# Proteome of a healthy human skin biopsy (rows 1–431 of 863)

A skin biopsy from a clinically healthy volunteer (elbow or abdomen) was homogenised by bead beating, and the soluble supernatant was digested and analysed by label-free SWATH mass spectrometry. The sample served as the normal reference in a study of multiple self-healing palmoplantar carcinoma. This is a rare syndrome caused by gain-of-function germline mutations in the inflammasome sensor NLRP1, in which keratoacanthomas recur on the palms and soles.

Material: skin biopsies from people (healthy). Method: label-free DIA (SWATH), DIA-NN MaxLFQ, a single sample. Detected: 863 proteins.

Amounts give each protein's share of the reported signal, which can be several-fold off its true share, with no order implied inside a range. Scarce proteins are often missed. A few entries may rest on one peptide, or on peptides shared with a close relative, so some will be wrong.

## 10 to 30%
gene	accession	protein
COL1A1	P02452	Collagen alpha-1(I) chain
COL1A2	P08123	Collagen alpha-2(I) chain

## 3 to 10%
symbol	accession	protein_name
COL3A1	P02461	Collagen alpha-1(III) chain
DCN	P07585	Decorin
KRT10	P13645	Keratin, type I cytoskeletal 10
LUM	P51884	Lumican

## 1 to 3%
gene_name	accession	protein_name
H2AC21/H2AC11/H2AC20/…	Q8IUE6	Histone H2A type 2-B
H2BC12/H2BC5/H2BC4/…	O60814	Histone H2B type 1-K
KRT1	P04264	Keratin, type II cytoskeletal 1
KRT14/KRT16/KRT27/…	P02533	Keratin, type I cytoskeletal 14
KRT2/KRT75/KRT6A/…	P35908	Keratin, type II cytoskeletal 2 epidermal
VIM	P08670	Vimentin

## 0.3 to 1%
gene	accession	protein_name
AHNAK	Q09666	Neuroblast differentiation-associated protein AHNAK
ALB	P02768	Albumin
BGN	P21810	Biglycan
CALML5	Q9NZT1	Calmodulin-like protein 5
DCD	P81605	Dermcidin
DPT	Q07507	Dermatopontin
FLG	P20930	Filaggrin
H1-4/H1-3/H1-2	P10412	Histone H1.4
H2AC11/H2AC20/H2AC18/…	P0C0S8	Histone H2A type 1
H3C1/H3-3A/H3-4/…	P68431	Histone H3.1
H4C1	P62805	Histone H4
HBB/HBD/HBG2/…	P68871	Hemoglobin subunit beta
HSPB1	P04792	Heat shock protein beta-1
KRT13/KRT10	P13646	Keratin, type I cytoskeletal 13
KRT5	P13647	Keratin, type II cytoskeletal 5
KRT6A/KRT5/KRT6B/…	P02538	Keratin, type II cytoskeletal 6A
LGALS1	P09382	Galectin-1
LGALS7	P47929	Galectin-7
LMNA	P02545	Prelamin-A/C
MIF	P14174	Macrophage migration inhibitory factor
MYL6	P60660	Myosin light polypeptide 6
OGN	P20774	Mimecan
PRELP	P51888	Prolargin
SFN/YWHAG/YWHAB/…	P31947	14-3-3 protein sigma
SOD3	P08294	Extracellular superoxide dismutase [Cu-Zn]

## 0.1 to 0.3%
gene_name	accession	description
ACTA2/ACTA1	P62736	Actin, aortic smooth muscle
ACTG1	I3L4N8	Actin gamma 1
ANXA1	P04083	Annexin A1
APOA1	P02647	Apolipoprotein A-I
CAVIN1	Q6NZI2	Caveolae-associated protein 1
CFL1	P23528	Cofilin-1
CNN1	P51911	Calponin-1
COL6A1	P12109	Collagen alpha-1(VI) chain
COL6A2	P12110	Collagen alpha-2(VI) chain
COL6A3	P12111	Collagen alpha-3(VI) chain
DSP	P15924	Desmoplakin
EEF1A1	P68104	Elongation factor 1-alpha 1
ENO1	P06733	Alpha-enolase
FABP4	P15090	Fatty acid-binding protein, adipocyte
FABP5	Q01469	Fatty acid-binding protein 5
GAPDH	P04406	Glyceraldehyde-3-phosphate dehydrogenase
GSN	P06396	Gelsolin
H1-0	P07305	Histone H1.0
HBA1	P69905	Hemoglobin subunit alpha
IGHG1/IGHG3	P01857	Immunoglobulin heavy constant gamma 1
IGHG2/IGHG4/IGHG1/…	P01859	Immunoglobulin heavy constant gamma 2
IGKC	P01834	Immunoglobulin kappa constant
IGLC3/IGLC2	P0DOY3	Immunoglobulin lambda constant 3
LGALS3	P17931	Galectin-3
LMNB2/LMNB1/LMNA	Q03252	Lamin-B2
ORM1/ORM2	P02763	Alpha-1-acid glycoprotein 1
PALLD	Q8WX93	Palladin
PEBP1	P30086	Phosphatidylethanolamine-binding protein 1
PFN1	P07737	Profilin-1
PPIA	P62937	Peptidyl-prolyl cis-trans isomerase A
S100A4	P26447	Protein S100-A4
S100A6	P06703	Protein S100-A6
TAGLN	Q01995	Transgelin
TAGLN2	P37802	Transgelin-2
TF	P02787	Serotransferrin
TPI1	P60174	Triosephosphate isomerase
TPM4/TPM2/TPM1	P67936	Tropomyosin alpha-4 chain
TXN	P10599	Thioredoxin

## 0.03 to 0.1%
gene	accession	protein
ABI3BP	Q7Z7G0	Target of Nesh-SH3
ACTB	I3L4N8	Actin beta
ACTBL2/POTEKP/ACTA2/…	Q562R1	Beta-actin-like protein 2
AHNAK2	Q8IVF2	Protein AHNAK2
AHSG	P02765	Alpha-2-HS-glycoprotein
ALDOA	P04075	Fructose-bisphosphate aldolase A
AMBP	P02760	Protein AMBP
ANXA2	P07355	Annexin A2
ANXA5	P08758	Annexin A5
APOA2	P02652	Apolipoprotein A-II
APOH	P02749	Beta-2-glycoprotein 1
ATP5F1A	P25705	ATP synthase F(1) complex subunit alpha, mitochondrial
ATP5F1B	P06576	ATP synthase F(1) complex subunit beta, mitochondrial
ATP5F1D	P30049	ATP synthase F(1) complex subunit delta, mitochondrial
ATP5PD	O75947	ATP synthase peripheral stalk subunit d, mitochondrial
AZGP1	P25311	Zinc-alpha-2-glycoprotein
BANF1	O75531	Barrier-to-autointegration factor
BLVRB	P30043	Flavin reductase (NADPH)
CALD1	Q05682	Caldesmon
CALM1/CALM2/CALM3	P0DP23	Calmodulin-1
CALU	O43852	Calumenin
CAPG	P40121	Macrophage-capping protein
CASP14	P31944	Caspase-14
CAST	A0A0C4DGB5	Calpastatin
CAVIN3	Q969G5	Caveolae-associated protein 3
CDSN	Q15517	Corneodesmosin
CFD	P00746	Complement factor D
CFL2/CFL1	Q9Y281	Cofilin-2
CKB	P12277	Creatine kinase B-type
CLEC3B	P05452	Tetranectin
COL2A1/COL3A1	P02458	Collagen alpha-1(II) chain
COL4A2	P08572	Collagen alpha-2(IV) chain
CSRP1	P21291	Cysteine and glycine-rich protein 1
CTSG	P08311	Cathepsin G
CTTN	Q14247	Src substrate cortactin
CYCS	P99999	Cytochrome c
DPYSL2	Q16555	Dihydropyrimidinase-related protein 2
EEF1B2	P24534	Elongation factor 1-beta
EEF1D	P29692	Elongation factor 1-delta
EIF5A	P63241	Eukaryotic translation initiation factor 5A-1
ENO3/ENO1	P13929	Beta-enolase
EVPL	Q92817	Envoplakin
EZR/MSN/RDX	P15311	Ezrin
FBN1	P35555	Fibrillin-1
FHL1	Q13642	Four and a half LIM domains protein 1
FLG2	Q5D862	Filaggrin-2
FLNA	P21333	Filamin-A
FMOD	Q06828	Fibromodulin
GPNMB	Q14956	Transmembrane glycoprotein NMB
GSTP1	P09211	Glutathione S-transferase P
H1-5	P16401	Histone H1.5
H2AC6	Q93077	Histone H2A type 1-C
H2AZ1/H2AZ2	P0C0S5	Histone H2A.Z
H3-7	Q5TEC6	Histone H3-7
HINT1	P49773	Adenosine 5'-monophosphoramidase HINT1
HNRNPA1	P09651	Heterogeneous nuclear ribonucleoprotein A1
HNRNPA2B1	P22626	Heterogeneous nuclear ribonucleoproteins A2/B1
HNRNPAB	D6R9P3	Heterogeneous nuclear ribonucleoprotein A/B
HNRNPC	B4DY08	Heterogeneous nuclear ribonucleoprotein C
HNRNPD/HNRNPDL	Q14103	Heterogeneous nuclear ribonucleoprotein D0
HNRNPK	P61978	Heterogeneous nuclear ribonucleoprotein K
HP	P00738	Haptoglobin
HPX	P02790	Hemopexin
HSPA1A/HSPA1B/HSPA7	P0DMV8	Heat shock 70 kDa protein 1A
HSPA5	P11021	Endoplasmic reticulum chaperone BiP
HSPA8	P11142	Heat shock cognate 71 kDa protein
HSPD1	P10809	60 kDa heat shock protein, mitochondrial
HSPE1	P61604	10 kDa heat shock protein, mitochondrial
IGHA1	P01876	Immunoglobulin heavy constant alpha 1
IGHG4/IGHG1/IGHG3	P01861	Immunoglobulin heavy constant gamma 4
IGHM	P01871	Immunoglobulin heavy constant mu
IGKV3-20	P01619	Immunoglobulin kappa variable 3-20
IGLL5	B9A064	Immunoglobulin lambda-like polypeptide 5
KLK7	P49862	Kallikrein-7
KRT15	P19012	Keratin, type I cytoskeletal 15
KRT17	Q04695	Keratin, type I cytoskeletal 17
KRT19	P08727	Keratin, type I cytoskeletal 19
KRT28/KRT10	Q7Z3Y7	Keratin, type I cytoskeletal 28
KRT7	P08729	Keratin, type II cytoskeletal 7
KRT9	P35527	Keratin, type I cytoskeletal 9
LASP1	Q14847	LIM and SH3 domain protein 1
LORICRIN	P23490	Loricrin
LRG1	P02750	Leucine-rich alpha-2-glycoprotein
MACROH2A1/MACROH2A2	O75367	Core histone macro-H2A.1
MDH1	P40925	Malate dehydrogenase, cytoplasmic
MFAP4	P55083	Microfibril-associated glycoprotein 4
MFAP5	Q13361	Microfibrillar-associated protein 5
MSN	P26038	Moesin
MUCL1	Q96DR8	Mucin-like protein 1
MYH11/MYH14/MYH9/…	P35749	Myosin-11
MYH9	P35579	Myosin-9
MYL1/MYL3	P05976	Myosin light chain 1/3, skeletal muscle isoform
MYL12B/MYL12A	O14950	Myosin regulatory light chain 12B
MYL9	P24844	Myosin regulatory light polypeptide 9
NCL	P19338	Nucleolin
NPM1	P06748	Nucleophosmin
NUMA1	Q14980	Nuclear mitotic apparatus protein 1
OLFML1	Q6UWY5	Olfactomedin-like protein 1
P4HB	P07237	Protein disulfide-isomerase
PARK7	Q99497	Parkinson disease protein 7
PDIA3	P30101	Protein disulfide-isomerase A3
PGK1	P00558	Phosphoglycerate kinase 1
PKM	P14618	Pyruvate kinase PKM
PLEC	Q15149	Plectin
POF1B	Q8WVV4	Protein POF1B
POSTN	Q15063	Periostin
PPL	O60437	Periplakin
PRDX1/PRDX4	Q06830	Peroxiredoxin-1
PRDX2/PRDX1	P32119	Peroxiredoxin-2
PRDX5	P30044	Peroxiredoxin-5, mitochondrial
PSAP	P07602	Prosaposin
RAD23B	P54727	UV excision repair protein RAD23 homolog B
RBM3	P98179	RNA-binding protein 3
RPL13	P26373	Large ribosomal subunit protein eL13
RPL22	P35268	Large ribosomal subunit protein eL22
RPL23	P62829	Large ribosomal subunit protein uL14
RPL27A	P46776	Large ribosomal subunit protein uL15
RPL3	P39023	Large ribosomal subunit protein uL3
RPL4	P36578	Large ribosomal subunit protein uL4
RPL6	Q02878	Large ribosomal subunit protein eL6
RPL7A	P62424	Large ribosomal subunit protein eL8
RPLP1	P05386	Large ribosomal subunit protein P1
RPLP2	P05387	Large ribosomal subunit protein P2
RPS12	P25398	Small ribosomal subunit protein eS12
RPS21	P63220	Small ribosomal subunit protein eS21
RPS26/RPS26P11	P62854	Small ribosomal subunit protein eS26
RPS6	P62753	Small ribosomal subunit protein eS6
RPS8	P62241	Small ribosomal subunit protein eS8
S100A10	P60903	Protein S100-A10
S100A11	P31949	Protein S100-A11
SBSN	Q6UWP8	Suprabasin
SERPINA1	P01009	Alpha-1-antitrypsin
SERPINB3/SERPINB4	P29508	Serpin B3
SFPQ/NONO	P23246	Splicing factor, proline- and glutamine-rich
SH3BGRL	O75368	Adapter SH3BGRL
SH3BGRL3	Q9H299	SH3 domain-binding glutamic acid-rich-like protein 3
SOD1	P00441	Superoxide dismutase [Cu-Zn]
SRSF3	P84103	Serine/arginine-rich splicing factor 3
SUMO3/SUMO2/SUMO4	P55854	Small ubiquitin-related modifier 3
TGFBI	Q15582	Transforming growth factor-beta-induced protein ig-h3
TMSB4X	P62328	Thymosin beta-4
TNXB	A0A3B3ISX9	Tenascin XB
TPM1	P09493	Tropomyosin alpha-1 chain
TPM2/TPM1	P07951	Tropomyosin beta chain
TPM3	A0A087WWU8	Tropomyosin 3
TPSB2/TPSAB1	P20231	Tryptase beta-2
TRIM29	Q14134	Tripartite motif-containing protein 29
TTR	P02766	Transthyretin
TUBA1A/TUBA1C	Q71U36	Tubulin alpha-1A chain
TUBB2A/TUBB/TUBB2B/…	Q13885	Tubulin beta-2A chain
UQCRFS1P1/UQCRFS1	P0C7P4	Putative cytochrome b-c1 complex subunit Rieske-like protein 1
VCAN	P13611	Versican core protein

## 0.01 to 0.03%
gene	accession	name
ACTN4/ACTN1	O43707	Alpha-actinin-4
ADH1B	P00325	All-trans-retinol dehydrogenase [NAD(+)] ADH1B
AK1	P00568	Adenylate kinase isoenzyme 1
AK2	P54819	Adenylate kinase 2, mitochondrial
AK3	Q9UIJ7	GTP:AMP phosphotransferase AK3, mitochondrial
AKR1C1/AKR1C2/AKR1C3	Q04828	Aldo-keto reductase family 1 member C1
ALDOC	P09972	Fructose-bisphosphate aldolase C
ANP32A	P39687	Acidic leucine-rich nuclear phosphoprotein 32 family member A
APOA4	P06727	Apolipoprotein A-IV
APRT	P07741	Adenine phosphoribosyltransferase
ARHGDIA	P52565	Rho GDP-dissociation inhibitor 1
ARHGDIB	P52566	Rho GDP-dissociation inhibitor 2
ASPN	Q9BXN1	Asporin
ATP5F1C	P36542	ATP synthase F(1) complex subunit gamma, mitochondrial
ATP5ME	P56385	ATP synthase F(0) complex subunit e, mitochondrial
ATP5PO	P48047	ATP synthase peripheral stalk subunit OSCP, mitochondrial
ATP6V1G1	O75348	V-type proton ATPase subunit G 1
ATXN2L	Q8WWM7	Ataxin-2-like protein
CALML3	P27482	Calmodulin-like protein 3
CALR	P27797	Calreticulin
CAP1	Q01518	Adenylyl cyclase-associated protein 1
CAPZA1/CAPZA2	P52907	F-actin-capping protein subunit alpha-1
CFH	P08603	Complement factor H
CIRBP	Q14011	Cold-inducible RNA-binding protein
CLTA	P09496	Clathrin light chain A
CLTB	P09497	Clathrin light chain B
CLU	P10909	Clusterin
CMA1	P23946	Chymase
CMPK1	P30085	UMP-CMP kinase
COL14A1	Q05707	Collagen alpha-1(XIV) chain
COL15A1	P39059	Collagen alpha-1(XV) chain
COL21A1	Q96P44	Collagen alpha-1(XXI) chain
COL4A1	P02462	Collagen alpha-1(IV) chain
COX5A	P20674	Cytochrome c oxidase subunit 5A, mitochondrial
COX5B	P10606	Cytochrome c oxidase subunit 5B, mitochondrial
CPA3	P15088	Mast cell carboxypeptidase A
CRIP1	P50238	Cysteine-rich protein 1
CRIP2	P52943	Cysteine-rich protein 2
CRYAB	P02511	Alpha-crystallin B chain
CST6	Q15828	Cystatin-M
CSTB	P04080	Cystatin-B
CTSB	P07858	Cathepsin B
CTSD	P07339	Cathepsin D
DBI	P07108	Acyl-CoA-binding protein
DCTN2	Q13561	Dynactin subunit 2
DDAH2	O95865	Putative hydrolase DDAH2
DDT	P30046	D-dopachrome decarboxylase
DLD	P09622	Dihydrolipoyl dehydrogenase, mitochondrial
DMKN	Q6E0U4	Dermokine
DPYSL3/DPYSL2	Q14195	Dihydropyrimidinase-related protein 3
DSC1	Q08554	Desmocollin-1
DSTN	P60981	Destrin
ECHS1	P30084	Enoyl-CoA hydratase, mitochondrial
EEA1	Q15075	Early endosome antigen 1
EHD2	Q9NZN4	EH domain-containing protein 2
EIF4B	P23588	Eukaryotic translation initiation factor 4B
EIF4H	Q15056	Eukaryotic translation initiation factor 4H
FABP7	O15540	Fatty acid-binding protein, brain
FGB	P02675	Fibrinogen beta chain
FGG	P02679	Fibrinogen gamma chain
GGCT	O75223	Gamma-glutamylcyclotransferase
GLO1	Q04760	Lactoylglutathione lyase
GNB2/GNB1/GNB4	P62879	Guanine nucleotide-binding protein G(I)/G(S)/G(T) subunit beta-2
GSR	P00390	Glutathione reductase, mitochondrial
H1-10	Q92522	Histone H1.10
HADHB	P55084	Trifunctional enzyme subunit beta, mitochondrial
HDGF	P51858	Hepatoma-derived growth factor
HMGB1	P09429	High mobility group protein B1
HNRNPA3	P51991	Heterogeneous nuclear ribonucleoprotein A3
HNRNPDL	O14979	Heterogeneous nuclear ribonucleoprotein D-like
HNRNPL	P14866	Heterogeneous nuclear ribonucleoprotein L
HNRNPU	Q00839	Heterogeneous nuclear ribonucleoprotein U
HOPX	Q9BPY8	Homeodomain-only protein
HP1BP3	Q5SSJ5	Heterochromatin protein 1-binding protein 3
HRG	P04196	Histidine-rich glycoprotein
HSPA2/HSPA8/HSPA1A/…	P54652	Heat shock-related 70 kDa protein 2
HSPB6	O14558	Heat shock protein beta-6
HSPG2	P98160	Basement membrane-specific heparan sulfate proteoglycan core protein
IGKV3-7/IGKV3D-7/IGKV3-15	A0A075B6H7	Probable non-functional immunoglobulin kappa variable 3-7
IGKV3D-11/IGKV3-11	A0A0A0MRZ8	Immunoglobulin kappa variable 3D-11
IGKV4-1	P06312	Immunoglobulin kappa variable 4-1
ILF3	Q12906	Interleukin enhancer-binding factor 3
IQGAP1	P46940	Ras GTPase-activating-like protein IQGAP1
JUP	P14923	Junction plakoglobin
KHSRP	Q92945	Far upstream element-binding protein 2
KNG1	P01042	Kininogen-1
KPRP	Q5T749	Keratinocyte proline-rich protein
KRT16	P08779	Keratin, type I cytoskeletal 16
KRT18	P05783	Keratin, type I cytoskeletal 18
KRT6B/KRT6C	P04259	Keratin, type II cytoskeletal 6B
KRT77	Q7Z794	Keratin, type II cytoskeletal 1b
KRT8/KRT6A/KRT6B/…	P05787	Keratin, type II cytoskeletal 8
LAD1	O00515	Ladinin-1
LAMC1	P11047	Laminin subunit gamma-1
LDHA	P00338	L-lactate dehydrogenase A chain
LMNB1	P20700	Lamin-B1
LPP	Q93052	Lipoma-preferred partner
MAP4	P27816	Microtubule-associated protein 4
MDH2	P40926	Malate dehydrogenase, mitochondrial
MT2A/MT1G/MT1X	P02795	Metallothionein-2
MYLK	Q15746	Myosin light chain kinase, smooth muscle
MYO1C	O00159	Unconventional myosin-Ic
NDUFA5	Q16718	NADH dehydrogenase [ubiquinone] 1 alpha subcomplex subunit 5
NID1	P14543	Nidogen-1
NME1	P15531	Nucleoside diphosphate kinase A
NONO	Q15233	Non-POU domain-containing octamer-binding protein
NSFL1C	Q9UNZ2	NSFL1 cofactor p47
ORM2	P19652	Alpha-1-acid glycoprotein 2
PABPC3/PABPC1	Q9H361	Polyadenylate-binding protein 3
PALMD	Q9NP74	Palmdelphin
PCMT1	P22061	Protein-L-isoaspartate(D-aspartate) O-methyltransferase
PCP4	P48539	Calmodulin regulator protein PCP4
PDLIM1	O00151	PDZ and LIM domain protein 1
PDLIM2	Q96JY6	PDZ and LIM domain protein 2
PDLIM7	Q9NR12	PDZ and LIM domain protein 7
PGAM1	P18669	Phosphoglycerate mutase 1
PLIN3	O60664	Perilipin-3
PPA1	Q15181	Inorganic pyrophosphatase
PPA2	Q9H2U2	Inorganic pyrophosphatase 2, mitochondrial
PPIB	P23284	Peptidyl-prolyl cis-trans isomerase B
PRDX6	P30041	Peroxiredoxin-6
PRKCSH	P14314	Glucosidase 2 subunit beta
PSMC3	P17980	26S proteasome regulatory subunit 6A
PSMD11	O00231	26S proteasome non-ATPase regulatory subunit 11
PSMD9	O00233	26S proteasome non-ATPase regulatory subunit 9
PTGES3	Q15185	Prostaglandin E synthase 3
PTMS	P20962	Parathymosin
RALY	Q9UKM9	RNA-binding protein Raly
RANBP1	P43487	Ran-specific GTPase-activating protein
RBMX/RBMXL1	P38159	RNA-binding motif protein, X chromosome
RHOA/RHOC	P61586	Transforming protein RhoA
RPL10	P27635	Large ribosomal subunit protein uL16
RPL12	P30050	Large ribosomal subunit protein uL11
RPL14	P50914	Large ribosomal subunit protein eL14
RPL21	P46778	Large ribosomal subunit protein eL21
RPL23A	P62750	Large ribosomal subunit protein uL23
RPL24	P83731	Large ribosomal subunit protein eL24
RPL26	P61254	Large ribosomal subunit protein uL24
RPL27	P61353	Large ribosomal subunit protein eL27
RPL30	P62888	Large ribosomal subunit protein eL30
RPL31	P62899	Large ribosomal subunit protein eL31
RPL35	P42766	Large ribosomal subunit protein uL29
RPL5	P46777	Large ribosomal subunit protein uL18
RPL8	P62917	Large ribosomal subunit protein uL2
RPS11	P62280	Small ribosomal subunit protein uS17
RPS14	P62263	Small ribosomal subunit protein uS11
RPS16	P62249	Small ribosomal subunit protein uS9
RPS18	P62269	Small ribosomal subunit protein uS13
RPS19	P39019	Small ribosomal subunit protein eS19
RPS20	P60866	Small ribosomal subunit protein uS10
RPS23	P62266	Small ribosomal subunit protein uS12
RPS25	P62851	Small ribosomal subunit protein eS25
RPS27/RPS27L	P42677	Small ribosomal subunit protein eS27
RPS27A/UBB/UBC/…	P62979	Ubiquitin-ribosomal protein eS31 fusion protein
RPS28	P62857	Small ribosomal subunit protein eS28
RPS29	P62273	Small ribosomal subunit protein uS14
RPS3	P23396	Small ribosomal subunit protein uS3
RPS5	P46782	Small ribosomal subunit protein uS7
RSU1	Q15404	Ras suppressor protein 1
S100A13	Q99584	Protein S100-A13
S100A7	P31151	Protein S100-A7
S100A9	P06702	Protein S100-A9
SEPTIN7	Q16181	Septin-7
SERPINB5	P36952	Serpin B5
SERPINF1	P36955	Pigment epithelium-derived factor
SET	Q01105	Protein SET
SNRPB/SNRPN	P14678	Small nuclear ribonucleoprotein-associated proteins B and B'
SNRPD2	P62316	Small nuclear ribonucleoprotein Sm D2
SNRPD3	P62318	Small nuclear ribonucleoprotein Sm D3
SNX3	O60493	Sorting nexin-3
SORBS1	Q9BX66	Sorbin and SH3 domain-containing protein 1
SORBS2	O94875	Sorbin and SH3 domain-containing protein 2
SPTAN1	Q13813	Spectrin alpha chain, non-erythrocytic 1
SPTBN1	Q01082	Spectrin beta chain, non-erythrocytic 1
SRSF2	Q01130	Serine/arginine-rich splicing factor 2
SRSF5/SRSF6/SRSF4	Q13243	Serine/arginine-rich splicing factor 5
SSBP1	Q04837	Single-stranded DNA-binding protein, mitochondrial
ST13	P50502	Hsc70-interacting protein
STIP1	P31948	Stress-induced-phosphoprotein 1
SUCLG1	P53597	Succinate--CoA ligase [ADP/GDP-forming] subunit alpha, mitochondrial
SYNCRIP/HNRNPR	O60506	Heterogeneous nuclear ribonucleoprotein Q
SYNM	O15061	Synemin
SYNPO2	Q9UMS6	Synaptopodin-2
TMSB10	P63313	Thymosin beta-10
TNKS1BP1	Q9C0C2	182 kDa tankyrase-1-binding protein
TOM1	O60784	Target of Myb1 membrane trafficking protein
TPD52L2	O43399	Tumor protein D54
TPPP3	Q9BW30	Tubulin polymerization-promoting protein family member 3
TUBA4A/TUBA1A/TUBA1C	P68366	Tubulin alpha-4A chain
TUBB	P07437	Tubulin beta chain
TUBB4B/TUBB2A/TUBB6/…	P68371	Tubulin beta-4B chain
TXNDC12	O95881	Thioredoxin domain-containing protein 12
TXNDC17	Q9BRA2	Thioredoxin domain-containing protein 17
TXNDC5	Q8NBS9	Thioredoxin domain-containing protein 5
UCHL1	P09936	Ubiquitin carboxyl-terminal hydrolase isozyme L1
VCL	P18206	Vinculin
VCP	P55072	Transitional endoplasmic reticulum ATPase
VTN	P04004	Vitronectin
WIPF1	C9JTB9	WAS/WASL-interacting protein family member 1
YWHAB	P31946	14-3-3 protein beta/alpha
YWHAG	P61981	14-3-3 protein gamma
YWHAZ	P63104	14-3-3 protein zeta/delta
ZNF185	O15231	Zinc finger protein 185
ZYX	Q15942	Zyxin

The most abundant proteins are dermal extracellular-matrix components: type I and III collagens and small leucine-rich proteoglycans such as decorin, lumican, mimecan, biglycan and prolargin. Epidermal proteins are also prominent, including keratins 1, 10 and 14, galectin-7 and filaggrin. Hemoglobin, albumin and immunoglobulins come from blood and interstitial fluid in the tissue, and the analysis covered only the soluble fraction, so insoluble cornified material is probably underrepresented. Values are each protein's share of the total measured intensity, not absolute amounts, and the replicates are repeated LC–MS runs of a single biopsy from one donor.